Mus musculus Pyrin and HIN domain-containing protein 1 (Pyhin1)

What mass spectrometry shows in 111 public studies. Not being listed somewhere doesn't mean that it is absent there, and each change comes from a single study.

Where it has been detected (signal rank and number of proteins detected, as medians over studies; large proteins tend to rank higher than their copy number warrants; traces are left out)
B cells — #180 of 7000 (2 studies, 78 to 280)
naive CD4+ T cells — #150 of 2300 (2 studies, 130 to 180)
spinal cord macrophages — #340 of 8400 (1 study)
activated B cells — #410 of 7800 (2 studies, 390 to 430)
cecal submucosal edema — #380 of 2100 (1 study)
splenic red pulp macrophages — #710 of 6400 (1 study)
lineage-negative bone marrow cells — #570 of 4000 (1 study)
spleen — #880 of 7500 (9 studies, middle half 650 to 2300)
dorsal root ganglion macrophages — #440 of 1900 (1 study)
blood myeloid cells — #800 of 6000 (1 study)
bone marrow-derived dendritic cells (Mus musculus with Murine coronavirus) — #540 of 2600 (1 study)
CD8+ T cells — #950 of 6600 (9 studies, middle half 470 to 1200)
bone marrow-derived macrophages — #980 of 6200 (8 studies, middle half 800 to 1300)
peritoneal macrophages — #1100 of 6800 (1 study)
bone marrow-derived dendritic cells — #870 of 2600 (1 study)
kidney abscess (Mus musculus with Staphylococcus aureus) — #840 of 2100 (1 study)
hematopoietic progenitor cells — #1500 of 6600 (1 study)
thymus — #1700 of 7900 (2 studies, 1700 to 1800)
MutuDC cells — #1600 of 6400 (1 study)
femur — #1800 of 6200 (1 study)
forearm bone — #1800 of 6400 (1 study)
pre-B cells — #1300 of 3000 (2 studies, 780 to 1700)
pelvis — #1800 of 6100 (1 study)
T cells — #1600 of 4500 (2 studies, 110 to 3000)
bone marrow inflammatory monocytes — #1900 of 6700 (1 study)
bone marrow — #2100 of 7600 (2 studies, 1200 to 3000)
abscess interface (Mus musculus with Staphylococcus aureus) — #1100 of 2200 (1 study)
γδT17 cells — #2000 of 6100 (1 study)
cytotoxic T cells — #2100 of 6400 (4 studies, 1600 to 2400)
T-cell blasts — #1700 of 4100 (1 study)
ML-1 cells — #2400 of 7000 (1 study)
microglia — #2300 of 6100 (6 studies, 820 to 3900)
calvaria — #2000 of 4600 (1 study)
lung — #2600 of 7300 (6 studies, 980 to 2800)
epididymal white adipose tissue — #2600 of 4800 (1 study)
liver-recruited macrophages — #2600 of 4600 (1 study)
hepatoma cells — #4100 of 8600 (1 study)
subcutaneous adipose tissue — #3500 of 6200 (2 studies, 1200 to 5800)
liver — #4300 of 7600 (10 studies, middle half 3500 to 5400)
right atrium — #3700 of 5500 (1 study)
visceral adipose tissue — #4000 of 6400 (2 studies, 2600 to 5400)
colon — #4900 of 8800 (3 studies, 3300 to 7000)
Th2 cells — #4500 of 7200 (2 studies, 4100 to 4900)
stomach — #4700 of 7700 (1 study)
pancreas — #4900 of 7900 (1 study)
adipose tissue — #4500 of 6500 (1 study)
small intestine — #4800 of 6900 (1 study)
kidney — #6900 of 11000 (1 study)

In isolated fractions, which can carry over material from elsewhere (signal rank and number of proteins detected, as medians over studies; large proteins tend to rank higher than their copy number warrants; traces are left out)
bone marrow, membranes — #880 of 8500 (1 study)
GT1-7 cells, light organelle pellet — #660 of 3500 (1 study)
bone marrow, cytoplasm — #1400 of 7300 (1 study)

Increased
Eif4a1 knockout vs wild type — splenic B cells from Cd23-cre mice activated for 24 h on CD40L-expressing feeder cells with IL-4 — 1.5-fold (n=3)
MYCi361 vs untreated, both activated — primary B cells from mouse lymph nodes — 1.7-fold (n=3)
MHV-A59 infection (16 h) vs mock — GM-CSF-induced bone marrow-derived dendritic cells from mice — 2.3-fold (n=3)
LPS (24 h) vs untreated, wild type — bone marrow-derived macrophages from mice — 1.8-fold (n=3)
LPS (10 ng/ml, 24 h) vs untreated — bone marrow-derived macrophages differentiated in vitro with M-CSF from C57BL/6J mice — 1.7-fold (n=4)
myeloid PTP1B knockout vs wild type, both infected with Candida albicans for 8 h — bone marrow-derived macrophages from PTP1B-floxed (wild-type) mice infected with Candida albicans — 1.7-fold (n=4)
Spg11 knockout vs wild type, both after LPS priming and intracellular LPS — 20,000×g organelle pellet of bone marrow-derived macrophages from mice — 1.9-fold (n=4)
LPS (24 h) vs untreated, in wild type cells — immortalized adult-derived mouse microglial (IMG) cells — 15-fold (n=3)
LPS (24 h) vs untreated, in Kdm5b knockout cells — immortalized adult-derived mouse microglial (IMG) cells — quantified only in KO LPS (n=3)
Pam3CSK4 (100 ng/mL, 6 h) vs untreated — immortalized bone-marrow-derived macrophages from mice — 5.5-fold (n=3)
extracellular Kdo2-lipid A (1 ng/mL, 24 h) vs untreated — immortalized bone-marrow-derived macrophages from mice — 10-fold (n=3)
transfected Kdo2-lipid A (1 ng/mL, 24 h) vs untreated — immortalized bone-marrow-derived macrophages from mice — 4.9-fold (n=3)
Pam3CSK4 priming then transfected Kdo2-lipid A vs untreated — immortalized bone-marrow-derived macrophages from mice — 16-fold (n=3)
Pam3CSK4 priming then transfected lipid IVa vs untreated — immortalized bone-marrow-derived macrophages from mice — 6.4-fold (n=3)
liver-specific Uox knockout vs control — kidney of mice with hepatocyte-specific Uox deletion and control mice — 2-fold (n=6)
AML1-ETO-driven vs MLL-AF9-driven leukemia — leukemia stem cell-enriched GFP+Kit+ bone marrow cells from mice transplanted with LSK cells transduced with an oncogene — 3.6-fold (n=4)
Slc6a6 (TauT) knockout vs wild type — Lin-negative leukemia stem cells sorted from spleens of leukemic mice — 6.8-fold (n=5)
CDAHFD vs regular chow — liver of mice — 2.5-fold (n=6)
advanced NASH (fibrotic) vs normal — liver of mice — 2.5-fold (n=8)
high-fat diet vs normal chow diet — liver of mice — 1.7-fold (n=8)
Neisseria OMVs (50 µg/mL, 24 h) vs PBS — mouse macrophages in culture — 16-fold (n=3)
LPS (100 ng/ml, 24 h) vs untrained — macrophages differentiated in culture from mouse Hoxb8 progenitors with M-CSF — 30-fold (n=4)
poly(I:C) (10 µg/ml, 24 h) vs untrained — macrophages differentiated in culture from mouse Hoxb8 progenitors with M-CSF — 32-fold (n=4)
APP NL-G-F knock-in vs wild type, 12 months old — CD11b-positive microglia isolated from cerebrum of mice — 2.4-fold (n=3)
human P301L tau AAV vs control AAV, without prior alcohol — FACS-sorted microglia from brains of adult C57BL/6 mice — 2-fold (n=15)
TBI with hASC small extracellular vesicles vs sham — FACS-sorted microglia from the ipsilateral brain hemisphere of 3-month-old male C57BL/6 mice — 2.5-fold (n=5)
CpG vs mock — MutuDC dendritic cell line from mouse — 3.9-fold (n=3)
bafilomycin A1 vs mock — MutuDC dendritic cell line from mouse — 1.5-fold (n=3)
cerulein-induced acute pancreatitis vs sham — pancreas of mice — 4.5-fold (n=6)
IFN-γ and LPS (24 h) vs untreated — mouse RAW264.7 macrophage cell line — 22-fold (n=3, technical repeats)
LPS vs untreated, in ROSA control knockout cells — RAW264.7-Dox-Cas9 mouse macrophage cells with Cas9 induced by doxycycline — 15-fold (n=3)
Pkp2 conditional knockout vs control — right ventricle of mice — 1.4-fold (n=5)
spared nerve injury vs sham surgery, 14 days after — sciatic nerve of 4-week-old male mice — 1.5-fold (n=6)
4 weeks vs 1 week of age — spleen of C57BL/6J mice — 6.8-fold (n=10)

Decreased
activated vs naive — primary B cells from mouse lymph nodes — 4.1-fold (n=3)
LPS and IL-4 (24 h) vs naive — CD19+ B cells sorted from lymph nodes of adult C57BL/6 mice — 2-fold (n=3)
TLR9 ligand added vs none, in wild-type B cells stimulated with anti-IgM and anti-CD40 — splenic CD23+ B cells from mice, purified and stimulated in vitro — 1.7-fold (n=4)
TLR9 ligand added vs none, in Rock1 knockout B cells stimulated with anti-IgM and anti-CD40 — splenic CD23+ B cells from mice, purified and stimulated in vitro — 1.5-fold (n=4)
anti-CD40 (40 h) vs naive — B cells purified from lymph nodes of adult C57BL/6 mice — 1.8-fold (n=3)
anti-CD40 + IL-4 (40 h) vs naive — B cells purified from lymph nodes of adult C57BL/6 mice — 8.5-fold (n=3)
anti-IgM (40 h) vs naive — B cells purified from lymph nodes of adult C57BL/6 mice — 6.4-fold (n=3)
anti-IgM + anti-CD40 (40 h) vs naive — B cells purified from lymph nodes of adult C57BL/6 mice — 9.8-fold (n=3); this study has 2 more such comparisons
CD3/CD28 activation for 24 h vs non-stimulated, empty vector — primary CD4+ T cells from mice transduced with an empty vector — 1.8-fold (n=4)
CD3/CD28 activation for 48 h vs non-stimulated, empty vector — primary CD4+ T cells from mice transduced with an empty vector — 3.4-fold (n=4)
CD3/CD28 stimulation for 48 h vs not stimulated, Foxk1 knockout — CD8+ T cells from wild-type mice — 8.8-fold (n=4)
CYLD-deficient vs wild-type, day 4 of reprogramming — mouse embryonic fibroblasts and early iPSC colonies during reprogramming with Yamanaka factors — 3.2-fold (n=3)
medium from Atg7 knockout adipocytes vs medium from wild type adipocytes, both on high-fat diet — medium conditioned for 24 h by gonadal white adipose tissue adipocytes from high-fat-diet-fed mice — 1.8-fold (n=4)
Kdm5b knockout pool vs wild type, both with LPS for 24 h — immortalized adult-derived mouse microglial (IMG) cells — 2.8-fold (n=3)
extracellular lipid IVa vs extracellular Kdo2-lipid A (1 ng/mL, 24 h) — immortalized bone-marrow-derived macrophages from mice — 24-fold (n=3)
high-fat diet-induced obesity vs chow-fed control — inguinal white adipose tissue of adult male C57BL/6J mice — 2.1-fold (n=5)
4 weeks vs 1 week of age — liver of C57BL/6J mice — 1.9-fold (n=10)
treadmill exercise training vs sedentary, both on a high-fat diet — liver of mice — 1.7-fold (n=8)
24 h activation with anti-CD3/CD28 vs resting, young mice — naive CD4+ T cells purified from spleens of mice — 3.3-fold (n=3)
Psmb7 knockout vs ROSA control knockout, both stimulated with LPS — RAW264.7-Dox-Cas9 mouse macrophage cells with Cas9 induced by doxycycline — 2.1-fold (n=3)
cold (5 °C) vs thermoneutral (30 °C), 3 weeks — subcutaneous white adipose tissue of male C57BL/6J mice — 2-fold (n=5)

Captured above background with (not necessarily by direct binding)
anti-beta-catenin pull-down vs IgG control pull-down, in wild-type cells — BCR-ABL1 transformed mouse pre-B leukemia cells expressing Ikzf1 and Ikzf3 (non-targeting control CRISPR), anti-beta-catenin pull-downs vs BCR-ABL1 transformed mouse pre-B leukemia cells expressing Ikzf1 and Ikzf3 (non-targeting control CRISPR), anti-IgG control pull-downs — 16-fold (n=3)
anti-beta-catenin pull-down vs IgG control pull-down, in Ikzf1/Ikzf3 knockout cells — BCR-ABL1 transformed mouse pre-B leukemia cells with Ikzf1 and Ikzf3 dual CRISPR knockout, anti-beta-catenin pull-downs vs BCR-ABL1 transformed mouse pre-B leukemia cells with Ikzf1 and Ikzf3 dual CRISPR knockout, anti-IgG control pull-downs — quantified only in KO beta-catenin IP (n=3)
anti-beta-catenin pull-down vs control IgG — immunoprecipitates from BCR-ABL1-transformed mouse pre-B leukemia cells with inducible beta-catenin stabilization — 16-fold (n=3)

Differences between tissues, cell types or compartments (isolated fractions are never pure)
abscess vs cortex, 4 days post infection — Mus musculus — 4.9-fold higher (n=3)
lung vs liver, ZT7 — Mus musculus nuclear extract — 2.5-fold higher (n=3)
lung vs liver, ZT10 — Mus musculus nuclear extract — 5.8-fold higher (n=3)
exosomes vs parental cell lysate — Mus musculus T-cell blasts — 3-fold lower (n=3)